== AGL – Amylo-alpha-1, 6-glucosidase, 4-alpha-glucanotransferase in Chlorocebus sabaeus [A0A0D9S6N5] ==

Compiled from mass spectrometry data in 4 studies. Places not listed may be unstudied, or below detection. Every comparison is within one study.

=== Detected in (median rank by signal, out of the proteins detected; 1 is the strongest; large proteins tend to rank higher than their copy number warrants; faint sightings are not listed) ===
Vero E6 cells [no. 1100 of 5100 (2 studies, 810 to 1400)]
Vero E6 cells (Chlorocebus sabaeus with Severe acute respiratory syndrome coronavirus 2) [no. 1500 of 4400 (3 studies, 700 to 1500)]
COS-7 cells [no. 3300 of 7900 (1 study)]